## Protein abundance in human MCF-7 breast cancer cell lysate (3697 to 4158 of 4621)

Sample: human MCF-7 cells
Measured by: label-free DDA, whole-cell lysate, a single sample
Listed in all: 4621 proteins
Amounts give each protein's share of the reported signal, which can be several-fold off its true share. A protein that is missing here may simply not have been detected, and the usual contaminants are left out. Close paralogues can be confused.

gene_name,accession,share (ppm)
NDRG3,Q9UGV2,5.1
TDP1,Q9NUW8,5.1
NEDD4L,Q96PU5,5.1
WDR75,Q8IWA0,5.1
CASKIN2,Q8WXE0,5.1
EPN3,Q9H201,5
RSBN1L,Q6PCB5,5
PPP1R12C,Q9BZL4,5
METTL14,Q9HCE5,5
CAAP1,Q9H8G2,5
RGS10,O43665,5
CCDC93,Q567U6,5
DNAJC17,Q9NVM6,5
GNL2,Q13823,5
BMI1,P35226,5
NKTR,P30414,5
EMSY,Q7Z589,5
WDR55,Q9H6Y2,5
RPP25L,Q8N5L8,5
RAPH1,Q70E73,5
TCEAL3,Q969E4,5
DDX10,Q13206,5
FCSK,Q8N0W3,4.9
NUP107,P57740,4.9
ATXN3,P54252,4.9
COL18A1,P39060,4.9
TMEM126A,Q9H061,4.9
ANKRD17,O75179,4.9
GPN1,Q9HCN4,4.9
ARK2N,Q96B23,4.9
DNAJB2,P25686,4.9
CARMIL1,Q5VZK9,4.9
NABP2,Q9BQ15,4.9
YEATS4,O95619,4.9
VPS37B,Q9H9H4,4.9
BUB1,O43683,4.8
MISP3,Q96FF7,4.8
KMT2A,Q03164,4.8
TFIP11,Q9UBB9,4.8
SPATS2L,Q9NUQ6,4.8
FADS1,O60427,4.8
TRIP13,Q15645,4.8
LYRM7,Q5U5X0,4.7
KIF18B,Q86Y91,4.7
NCAPD3,P42695,4.7
QDPR,P09417,4.7
UBE2B,P63146,4.7
SLC12A9,Q9BXP2,4.7
SH3GLB1,Q9Y371,4.7
PPFIBP1,Q86W92,4.7
LTV1,Q96GA3,4.7
BCR,P11274,4.7
USF2,Q15853,4.7
FASTKD2,Q9NYY8,4.7
KIAA0319L,Q8IZA0,4.7
TASOR2,Q5VWN6,4.6
PLEKHA7,Q6IQ23,4.6
DSCC1,Q9BVC3,4.6
SLC38A1,Q9H2H9,4.6
SLC5A6,Q9Y289,4.6
CTDP1,Q9Y5B0,4.6
TRAPPC5,Q8IUR0,4.6
MED29,Q9NX70,4.6
APPL1,Q9UKG1,4.6
ST14,Q9Y5Y6,4.6
MED12,Q93074,4.6
PHACTR4,Q8IZ21,4.6
NUDT12,Q9BQG2,4.6
DYRK1A,Q13627,4.5
PATL1,Q86TB9,4.5
CADM4,Q8NFZ8,4.5
MAN2C1,Q9NTJ4,4.5
ADD1,P35611,4.5
TEX264,Q9Y6I9,4.5
CNP,P09543,4.5
NDRG1,Q92597,4.5
TBC1D9B,Q66K14,4.4
NDUFAF4,Q9P032,4.4
JMJD6,Q6NYC1,4.4
NSMCE2,Q96MF7,4.4
MAP1S,Q66K74,4.4
NIT1,Q86X76,4.4
CEP170B,Q9Y4F5,4.4
MCFD2,Q8NI22,4.4
UTP20,O75691,4.4
SYNRG,Q9UMZ2,4.4
TYSND1,Q2T9J0,4.4
STRIP1,Q5VSL9,4.3
SNX8,Q9Y5X2,4.3
DENND4C,Q5VZ89,4.3
DIPK2A,Q8NDZ4,4.3
BRAT1,Q6PJG6,4.3
CRTAP,O75718,4.3
RNASEH2B,Q5TBB1,4.3
NFIB,O00712,4.3
ELF1,P32519,4.3
RB1,P06400,4.3
TRAPPC11,Q7Z392,4.3
HOOK1,Q9UJC3,4.3
PSMF1,Q92530,4.3
MB21D2,Q8IYB1,4.3
NTAQ1,Q96HA8,4.3
ATP6V0A2,Q9Y487,4.3
RSL24D1,Q9UHA3,4.3
MAU2,Q9Y6X3,4.3
DNAJA4,Q8WW22,4.3
ZDHHC13,Q8IUH4,4.3
MPDZ,O75970,4.3
FAM114A1,Q8IWE2,4.2
GTF2H4,Q92759,4.2
ADSS1,Q8N142,4.2
BCL7A,Q4VC05,4.2
PTDSS1,P48651,4.2
ETFDH,Q16134,4.2
LIPA,P38571,4.2
NOLC1,Q14978,4.2
SCLY,Q96I15,4.2
DHODH,Q02127,4.2
ACP6,Q9NPH0,4.2
ZFYVE19,Q96K21,4.2
VAMP2,P63027,4.2
TBPL1,P62380,4.2
IKBKG,Q9Y6K9,4.1
VANGL1,Q8TAA9,4.1
HERC1,Q15751,4.1
CA8,P35219,4.1
ARHGEF5,Q12774,4.1
TRIP10,Q15642,4.1
NCS1,P62166,4.1
MPP7,Q5T2T1,4.1
ANKRD50,Q9ULJ7,4.1
LTN1,O94822,4.1
CFAP298,P57076,4.1
ATAD2,Q6PL18,4.1
ERLIN1,O75477,4.1
CCNH,P51946,4.1
SCARB1,Q8WTV0,4.1
PCM1,Q15154,4
PACS2,Q86VP3,4
ZNF830,Q96NB3,4
DNAJC5,Q9H3Z4,4
PATJ,Q8NI35,4
YIPF6,Q96EC8,4
GEMIN4,P57678,4
RRP15,Q9Y3B9,4
CAMSAP2,Q08AD1,4
SRXN1,Q9BYN0,4
DGKA,P23743,4
LACTB,P83111,4
INO80C,Q6PI98,3.9
PPP2R2D,Q66LE6,3.9
UBAP2,Q5T6F2,3.9
POFUT2,Q9Y2G5,3.9
BORCS7,Q96B45,3.9
REPIN1,Q9BWE0,3.9
ABL2,P42684,3.9
PPP1R13B,Q96KQ4,3.9
SPINT2,O43291,3.9
EMC10,Q5UCC4,3.9
NUDT4,Q9NZJ9,3.9
PLEKHA5,Q9HAU0,3.8
DAXX,Q9UER7,3.8
MBD1,Q9UIS9,3.8
MTSS2,Q765P7,3.8
TBC1D24,Q9ULP9,3.8
CNPY4,Q8N129,3.8
TBC1D10A,Q9BXI6,3.8
STK10,O94804,3.8
TACC3,Q9Y6A5,3.8
VPS36,Q86VN1,3.8
NUP188,Q5SRE5,3.8
FTO,Q9C0B1,3.8
NDUFAF5,Q5TEU4,3.8
EXD2,Q9NVH0,3.8
NDUFAF7,Q7L592,3.8
BEND3,Q5T5X7,3.7
ENO3,P13929,3.7
FLRT3,Q9NZU0,3.7
RBM45,Q8IUH3,3.7
PTRH1,Q86Y79,3.7
FAM98C,Q17RN3,3.7
UBAC2,Q8NBM4,3.7
ALKBH4,Q9NXW9,3.7
BET1,O15155,3.7
DMAP1,Q9NPF5,3.7
B3GALNT1,O75752,3.7
MAP2K4,P45985,3.7
CHD6,Q8TD26,3.7
ZFAND1,Q8TCF1,3.7
NAF1,Q96HR8,3.7
HERC4,Q5GLZ8,3.6
YTHDC2,Q9H6S0,3.6
RSRC2,Q7L4I2,3.6
DOCK7,Q96N67,3.6
COMMD10,Q9Y6G5,3.6
SCAI,Q8N9R8,3.6
HS2ST1,Q7LGA3,3.6
NUB1,Q9Y5A7,3.6
SRGAP1,Q7Z6B7,3.6
IGFBP2,P18065,3.6
CLK3,P49761,3.6
BRD7,Q9NPI1,3.6
ATAD3B,Q5T9A4,3.6
PGPEP1,Q9NXJ5,3.6
NAA30,Q147X3,3.6
TBC1D13,Q9NVG8,3.6
TRAPPC10,P48553,3.6
PPP4R1,Q8TF05,3.6
TXLNG,Q9NUQ3,3.6
EXOC2,Q96KP1,3.6
RIC8A,Q9NPQ8,3.5
XRN1,Q8IZH2,3.5
ZNF629,Q9UEG4,3.5
ATG16L1,Q676U5,3.5
ARL8A,Q96BM9,3.5
PRMT9,Q6P2P2,3.5
C19orf25,Q9UFG5,3.5
SLAIN2,Q9P270,3.5
BAG1,Q99933,3.5
IFT20,Q8IY31,3.5
KDM4A,O75164,3.5
DDX51,Q8N8A6,3.5
ELMOD2,Q8IZ81,3.5
ANKZF1,Q9H8Y5,3.4
PKNOX1,P55347,3.4
ERBB3,P21860,3.4
CLPTM1L,Q96KA5,3.4
PARG,Q86W56,3.4
ACY1,Q03154,3.4
PEX3,P56589,3.4
BAD,Q92934,3.4
SELENOO,Q9BVL4,3.4
PRKCZ,Q05513,3.4
RRAGC,Q9HB90,3.4
TOR3A,Q9H497,3.4
THG1L,Q9NWX6,3.4
VIRMA,Q69YN4,3.4
TRIM59,Q8IWR1,3.3
GGA1,Q9UJY5,3.3
FAAH,O00519,3.3
TMEM87B,Q96K49,3.3
NEDD4,P46934,3.3
MDN1,Q9NU22,3.3
EXOC7,Q9UPT5,3.3
GGACT,Q9BVM4,3.3
FAM111B,Q6SJ93,3.3
CALCOCO2,Q13137,3.3
APP,P05067,3.2
MREG,Q8N565,3.2
MTMR6,Q9Y217,3.2
HINT3,Q9NQE9,3.2
PBX1,P40424,3.2
CNOT10,Q9H9A5,3.2
TCEA2,Q15560,3.2
ZNF579,Q8NAF0,3.2
TRIM32,Q13049,3.2
REPS2,Q8NFH8,3.2
CLN3,Q13286,3.2
ENTPD5,O75356,3.2
LRRC1,Q9BTT6,3.2
ERCC6L,Q2NKX8,3.2
INTS5,Q6P9B9,3.2
SPAST,Q9UBP0,3.2
RABEP2,Q9H5N1,3.2
SPECC1L,Q69YQ0,3.2
TRMT10A,Q8TBZ6,3.1
BORCS5,Q969J3,3.1
HCCS,P53701,3.1
RAB3GAP2,Q9H2M9,3.1
GCFC2,P16383,3.1
PHYH,O14832,3.1
NOL4L,Q96MY1,3.1
DNAAF2,Q9NVR5,3.1
CDC42SE2,Q9NRR3,3.1
DHX32,Q7L7V1,3.1
RAB4A,P20338,3.1
ZKSCAN1,P17029,3.1
TAF6,P49848,3.1
PECR,Q9BY49,3.1
GGPS1,O95749,3.1
DUS2,Q9NX74,3.1
RP2,O75695,3.1
PGM2L1,Q6PCE3,3.1
MIA2,Q96PC5,3
NOL8,Q76FK4,3
POLE,Q07864,3
RNF31,Q96EP0,3
SPATS2,Q86XZ4,3
HMCN1,Q96RW7,3
KLC3,Q6P597,3
MTARC1,Q5VT66,3
ARHGAP12,Q8IWW6,3
ITPR2,Q14571,3
ACTR6,Q9GZN1,3
POMP,Q9Y244,3
ASAP2,O43150,3
DAGLB,Q8NCG7,3
MLST8,Q9BVC4,3
MLLT3,P42568,3
SCRN3,Q0VDG4,3
TRAPPC6B,Q86SZ2,3
POLR1E,Q9GZS1,3
PHF10,Q8WUB8,3
SHC1,P29353,3
CXorf38,Q8TB03,3
YPEL5,P62699,3
COG3,Q96JB2,3
TMLHE,Q9NVH6,2.9
LRCH4,O75427,2.9
SP100,P23497,2.9
WDR48,Q8TAF3,2.9
POLR3F,Q9H1D9,2.9
ADARB1,P78563,2.9
DUS1L,Q6P1R4,2.9
SRC,P12931,2.9
SGF29,Q96ES7,2.9
SLFN5,Q08AF3,2.9
RAB33B,Q9H082,2.9
XIAP,P98170,2.9
MTOR,P42345,2.9
SRCAP,Q6ZRS2,2.9
EHBP1L1,Q8N3D4,2.9
BAZ2A,Q9UIF9,2.9
MACO1,Q8N5G2,2.8
STAT2,P52630,2.8
PTPRA,P18433,2.8
EDEM3,Q9BZQ6,2.8
EXOC4,Q96A65,2.8
ARMC9,Q7Z3E5,2.8
SYTL5,Q8TDW5,2.8
DDX20,Q9UHI6,2.8
MED15,Q96RN5,2.8
OPLAH,O14841,2.8
RAB3GAP1,Q15042,2.8
STK38,Q15208,2.8
MED13,Q9UHV7,2.8
MRPL32,Q9BYC8,2.8
SCFD2,Q8WU76,2.7
MAZ,P56270,2.7
ITGB5,P18084,2.7
PCDHAC2,Q9Y5I4,2.7
ZHX2,Q9Y6X8,2.7
RAB3IP,Q96QF0,2.7
CKAP2,Q8WWK9,2.7
CHURC1,Q8WUH1,2.7
JUNB,P17275,2.7
ARFGEF3,Q5TH69,2.7
NUP43,Q8NFH3,2.7
FTH1,P02794,2.7
PARVA,Q9NVD7,2.7
PDCD2L,Q9BRP1,2.7
MAN2B2,Q9Y2E5,2.7
INPP5K,Q9BT40,2.7
GLRX2,Q9NS18,2.7
ZNF787,Q6DD87,2.7
PPIL2,Q13356,2.7
RHOT1,Q8IXI2,2.7
KAT7,O95251,2.7
CHDH,Q8NE62,2.6
HK2,P52789,2.6
PPP1R37,O75864,2.6
MYO5A,Q9Y4I1,2.6
POLG,P54098,2.6
TRMT2A,Q8IZ69,2.6
POLB,P06746,2.6
MPV17,P39210,2.6
JARID2,Q92833,2.6
ARL2BP,Q9Y2Y0,2.6
MGAT1,P26572,2.6
CHAF1A,Q13111,2.6
CYP20A1,Q6UW02,2.6
UBL7,Q96S82,2.6
CFAP36,Q96G28,2.6
STXBP4,Q6ZWJ1,2.6
ANLN,Q9NQW6,2.6
ZNF24,P17028,2.6
CDC42BPG,Q6DT37,2.6
MTMR12,Q9C0I1,2.6
MAGED1,Q9Y5V3,2.6
GPATCH4,Q5T3I0,2.5
OTUD4,Q01804,2.5
TIMMDC1,Q9NPL8,2.5
USP36,Q9P275,2.5
MBD4,O95243,2.5
KAT8,Q9H7Z6,2.5
RSRC1,Q96IZ7,2.5
NLE1,Q9NVX2,2.5
TTC4,O95801,2.5
NDOR1,Q9UHB4,2.5
ESR1,P03372,2.5
PIAS4,Q8N2W9,2.5
C2CD5,Q86YS7,2.5
RPUSD2,Q8IZ73,2.5
USP28,Q96RU2,2.5
UCK2,Q9BZX2,2.5
ARB2A,Q8WUF8,2.5
KNTC1,P50748,2.5
DPCD,Q9BVM2,2.5
KAT5,Q92993,2.5
SOAT1,P35610,2.5
HMGXB4,Q9UGU5,2.5
ABI2,Q9NYB9,2.5
UAP1,Q16222,2.5
VPS51,Q9UID3,2.5
RIOK1,Q9BRS2,2.5
MBTD1,Q05BQ5,2.4
ABCA2,Q9BZC7,2.4
KDM5B,Q9UGL1,2.4
DNTTIP2,Q5QJE6,2.4
UBE2H,P62256,2.4
RAD9A,Q99638,2.4
TSPYL1,Q9H0U9,2.4
WDR72,Q3MJ13,2.4
ZNF592,Q92610,2.4
HIRA,P54198,2.4
NCOA6,Q14686,2.4
PMS2,P54278,2.4
AKAP11,Q9UKA4,2.4
TOP3B,O95985,2.4
VPS39,Q96JC1,2.4
MAP2K1,Q02750,2.4
CAMK2D,Q13557,2.4
AP4S1,Q9Y587,2.4
COL5A1,P20908,2.4
TMEM245,Q9H330,2.4
TRAPPC6A,O75865,2.3
COPRS,Q9NQ92,2.3
ACSL1,P33121,2.3
PRKAR2B,P31323,2.3
CPEB4,Q17RY0,2.3
RIPK2,O43353,2.3
KMT2B,Q9UMN6,2.3
BICD2,Q8TD16,2.3
FUT11,Q495W5,2.3
POLR3K,Q9Y2Y1,2.3
PRUNE1,Q86TP1,2.3
REXO4,Q9GZR2,2.3
KIF15,Q9NS87,2.3
ZDHHC5,Q9C0B5,2.3
ACAP2,Q15057,2.3
CHD1L,Q86WJ1,2.3
ICA1,Q05084,2.3
KEAP1,Q14145,2.2
MON2,Q7Z3U7,2.2
GLRX,P35754,2.2
AFTPH,Q6ULP2,2.2
SMPD4,Q9NXE4,2.2
EIF4ENIF1,Q9NRA8,2.2
BANP,Q8N9N5,2.2
EGLN1,Q9GZT9,2.2
SLC35E1,Q96K37,2.2
COQ8B,Q96D53,2.2
CLASRP,Q8N2M8,2.2
MKRN2,Q9H000,2.2
MINK1,Q8N4C8,2.2
ASPH,Q12797,2.2
MT-ND5,P03915,2.2
FAM32A,Q9Y421,2.2
WDR13,Q9H1Z4,2.2
PBXIP1,Q96AQ6,2.2
NEDD1,Q8NHV4,2.2
DACH1,Q9UI36,2.1